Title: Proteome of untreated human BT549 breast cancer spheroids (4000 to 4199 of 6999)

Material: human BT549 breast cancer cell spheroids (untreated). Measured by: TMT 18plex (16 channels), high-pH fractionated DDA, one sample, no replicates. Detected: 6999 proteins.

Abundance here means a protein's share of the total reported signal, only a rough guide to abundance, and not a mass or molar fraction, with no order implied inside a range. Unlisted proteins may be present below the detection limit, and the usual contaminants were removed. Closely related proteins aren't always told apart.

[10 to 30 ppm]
gene,name
AAK1,AP2-associated protein kinase 1
ACTR1B,Beta-centractin
ADO,2-aminoethanethiol dioxygenase
AGFG2,Arf-GAP domain and FG repeat-containing protein 2
AKT2,RAC-beta serine/threonine-protein kinase
ALG1,Chitobiosyldiphosphodolichol beta-mannosyltransferase
ALG5,Dolichyl-phosphate beta-glucosyltransferase
AP1M2,AP-1 complex subunit mu-2
APTX,Aprataxin
ARHGAP18,Rho GTPase-activating protein 18
ATXN3,Ataxin-3
BAG5,BAG family molecular chaperone regulator 5
BAIAP2L1,BAR/IMD domain-containing adapter protein 2-like 1
BAX,Apoptosis regulator BAX
C1S,Complement C1s subcomponent
C8orf33,UPF0488 protein C8orf33
CAAP1,Caspase activity and apoptosis inhibitor 1
CACNA2D1,Voltage-dependent calcium channel subunit alpha-2/delta-1
CAMK2G,Calcium/calmodulin-dependent protein kinase type II subunit gamma
CAMSAP1,Calmodulin-regulated spectrin-associated protein 1
CBX4,E3 SUMO-protein ligase CBX4
CD2BP2,CD2 antigen cytoplasmic tail-binding protein 2
CD59,CD59 glycoprotein
CDCA2,Cell division cycle-associated protein 2
CHAF1B,Chromatin assembly factor 1 subunit B
CHEK2,Serine/threonine-protein kinase Chk2
CKS1B,Cyclin-dependent kinases regulatory subunit 1
CNBP,CCHC-type zinc finger nucleic acid binding protein
CNNM3,Metal transporter CNNM3
COL4A1,Collagen alpha-1(IV) chain
COX7C,"Cytochrome c oxidase subunit 7C, mitochondrial"
CRYZL1,Quinone oxidoreductase-like protein 1
CTDSPL2,CTD small phosphatase-like protein 2
CYP51A1,Lanosterol 14-alpha demethylase
DAPK3,Death-associated protein kinase 3
DAZAP1,DAZ-associated protein 1
DDX39A,ATP-dependent RNA helicase DDX39A
DGUOK,"Deoxyguanosine kinase, mitochondrial"
DIS3L2,DIS3-like exonuclease 2
DMAC2L,"ATP synthase subunit s, mitochondrial"
DNAJB14,DnaJ homolog subfamily B member 14
DPF2,Zinc finger protein ubi-d4
DPP7,Dipeptidyl peptidase 2
ECT2,Protein ECT2
EEF1AKMT4,EEF1A lysine methyltransferase 4
ELAVL2,ELAV-like protein 2
ELP6,Elongator complex protein 6
EMG1,Ribosomal RNA small subunit methyltransferase NEP1
EP400,E1A-binding protein p400
ERCC4,DNA repair endonuclease XPF
ERCC6,Chimeric ERCC6-PGBD3 protein
ERGIC2,Endoplasmic reticulum-Golgi intermediate compartment protein 2
ESRP2,Epithelial splicing regulatory protein 2
EXOC6B,Exocyst complex component 6B
EXOSC1,Exosome complex component CSL4
EXOSC6,Exosome complex component MTR3
FAM234A,Protein FAM234A
FBXL18,F-box/LRR-repeat protein 18
FCHO2,F-BAR domain only protein 2
FHOD1,FH1/FH2 domain-containing protein 1
FIS1,Mitochondrial fission 1 protein
FKBP14,Peptidyl-prolyl cis-trans isomerase FKBP14
FSTL1,Follistatin-related protein 1
GLDC,"Glycine dehydrogenase (decarboxylating), mitochondrial"
GLE1,mRNA export factor GLE1
GNPDA2,Glucosamine-6-phosphate deaminase 2
GPATCH4,G patch domain-containing protein 4
GPR89B,Golgi pH regulator B
GPX7,Glutathione peroxidase 7
GRK2,Beta-adrenergic receptor kinase 1
GSTT1,Glutathione S-transferase theta-1
H2AC21,Histone H2A type 2-B
HIKESHI,Protein Hikeshi
HMMR,Hyaluronan mediated motility receptor
HPS3,BLOC-2 complex member HPS3
HSCB,Iron-sulfur cluster co-chaperone protein HscB
IFT81,Intraflagellar transport protein 81 homolog
IMPACT,Protein IMPACT
INPP5K,Inositol polyphosphate 5-phosphatase K
INTS14,Integrator complex subunit 14
IQSEC2,IQ motif and SEC7 domain-containing protein 2
IRAK1,Interleukin-1 receptor-associated kinase 1
JMJD1C,Probable JmjC domain-containing histone demethylation protein 2C
KIF22,Kinesin-like protein KIF22
KIN,DNA/RNA-binding protein KIN17
KNOP1,Lysine-rich nucleolar protein 1
KTI12,Protein KTI12 homolog
LENG8,Leukocyte receptor cluster member 8
LPCAT2,Lysophosphatidylcholine acyltransferase 2
LPCAT3,Lysophospholipid acyltransferase 5
LYRM2,LYR motif-containing protein 2
MAP2,Microtubule-associated protein 2
MAPRE3,Microtubule-associated protein RP/EB family member 3
MAU2,MAU2 chromatid cohesion factor homolog
MDP1,Magnesium-dependent phosphatase 1
MED18,Mediator of RNA polymerase II transcription subunit 18
METTL1,tRNA (guanine-N(7)-)-methyltransferase
MFAP3,Microfibril-associated glycoprotein 3
MFSD1,Lysosomal dipeptide transporter MFSD1
MKRN2,E3 ubiquitin-protein ligase makorin-2
MORC3,MORC family CW-type zinc finger protein 3
MORF4L2,Mortality factor 4-like protein 2
MPC2,Mitochondrial pyruvate carrier 2
MPHOSPH10,U3 small nucleolar ribonucleoprotein protein MPP10
MRPL11,Large ribosomal subunit protein uL11m
MRPL40,Large ribosomal subunit protein mL40
MTCL1,Microtubule cross-linking factor 1
MTMR1,Phosphatidylinositol-3-phosphate phosphatase MTMR1
MYL6B,Myosin light chain 6B
NAXD,ATP-dependent (S)-NAD(P)H-hydrate dehydratase
NCS1,Neuronal calcium sensor 1
NFYC,Nuclear transcription factor Y subunit gamma
NOP53,Ribosome biogenesis protein NOP53
NRBP1,Nuclear receptor-binding protein
NSL1,Kinetochore-associated protein NSL1 homolog
NUDT16,U8 snoRNA-decapping enzyme
NUDT19,Acyl-coenzyme A diphosphatase NUDT19
ORC4,Origin recognition complex subunit 4
OSBPL10,Oxysterol-binding protein-related protein 10
PCDHGC3,Protocadherin gamma-C3
PDF,"Peptide deformylase, mitochondrial"
PEX1,Peroxisomal ATPase PEX1
PIH1D1,PIH1 domain-containing protein 1
PLXNA1,Plexin-A1
PNPLA8,Calcium-independent phospholipase A2-gamma
POGLUT2,Protein O-glucosyltransferase 2
POLA1,DNA polymerase alpha catalytic subunit
POLR1C,DNA-directed RNA polymerases I and III subunit RPAC1
PPIL1,Peptidyl-prolyl cis-trans isomerase-like 1
PPP2CA,Serine/threonine-protein phosphatase 2A catalytic subunit alpha isoform
PPP3R1,Calcineurin subunit B type 1
PTCD1,"Pentatricopeptide repeat-containing protein 1, mitochondrial"
PTTG1IP,Pituitary tumor-transforming gene 1 protein-interacting protein
RAB23,Ras-related protein Rab-23
RAB2B,Ras-related protein Rab-2B
RAB31,Ras-related protein Rab-31
RAB5A,Ras-related protein Rab-5A
RAI1,Retinoic acid-induced protein 1
RBM42,RNA-binding protein 42
RELCH,RAB11-binding protein RELCH
RGS10,Regulator of G-protein signaling 10
RIPK2,Receptor-interacting serine/threonine-protein kinase 2
RNF181,E3 ubiquitin-protein ligase RNF181
RTL8C,Retrotransposon Gag-like protein 8C
S100A8,Protein S100-A8
SCCPDH,Saccharopine dehydrogenase-like oxidoreductase
SCFD2,Sec1 family domain-containing protein 2
SDE2,Splicing regulator SDE2
SELENOW,Selenoprotein W
SEMA4B,Semaphorin-4B
SERINC5,Serine incorporator 5
SGSH,N-sulphoglucosamine sulphohydrolase
SH3BP4,SH3 domain-binding protein 4
SHB,SH2 domain-containing adapter protein B
SHROOM2,Protein Shroom2
SIL1,Nucleotide exchange factor SIL1
SIPA1L1,Signal-induced proliferation-associated 1-like protein 1
SIRT2,NAD-dependent protein deacetylase sirtuin-2
SLC25A51,Mitochondrial nicotinamide adenine dinucleotide transporter SLC25A51
SLC30A1,Proton-coupled zinc antiporter SLC30A1
SLC30A7,Zinc transporter 7
SLC33A1,Acetyl-coenzyme A transporter 1
SLC35B2,Adenosine 3'-phospho 5'-phosphosulfate transporter 1
SLC35E1,Solute carrier family 35 member E1
SLC7A5,Large neutral amino acids transporter small subunit 1
SMAP2,Stromal membrane-associated protein 2
SMC6,Structural maintenance of chromosomes protein 6
SMIM12,Small integral membrane protein 12
SPRYD7,SPRY domain-containing protein 7
STXBP5,Syntaxin-binding protein 5
SURF1,Surfeit locus protein 1
SUSD5,Sushi domain-containing protein 5
TCF25,Ribosome quality control complex subunit TCF25
TGFB1I1,Transforming growth factor beta-1-induced transcript 1 protein
TGFBR1,TGF-beta receptor type-1
TIMM23,Mitochondrial import inner membrane translocase subunit Tim23
TJP3,Tight junction protein ZO-3
TMEM263,Transmembrane protein 263
TMEM63A,Mechanosensitive cation channel TMEM63A
TMLHE,"Trimethyllysine dioxygenase, mitochondrial"
TNFRSF1A,Tumor necrosis factor receptor superfamily member 1A
TNIP1,TNFAIP3-interacting protein 1
TOP3B,DNA topoisomerase 3-beta-1
TRAPPC10,Trafficking protein particle complex subunit 10
TSEN34,tRNA-splicing endonuclease subunit Sen34
TTI1,TELO2-interacting protein 1 homolog
TTI2,TELO2-interacting protein 2
UBAC2,Ubiquitin-associated domain-containing protein 2
UCK2,Uridine-cytidine kinase 2
UNC119B,Protein unc-119 homolog B
UNC13B,Protein unc-13 homolog B
UNG,Uracil-DNA glycosylase
URM1,Ubiquitin-related modifier 1
USP48,Ubiquitin carboxyl-terminal hydrolase 48
WDR13,WD repeat-containing protein 13
ZC3H7A,Zinc finger CCCH domain-containing protein 7A
ZC3HAV1L,Zinc finger CCCH-type antiviral protein 1-like
ZNF281,Zinc finger protein 281
ZNF598,E3 ubiquitin-protein ligase ZNF598
ZNRD2,Protein ZNRD2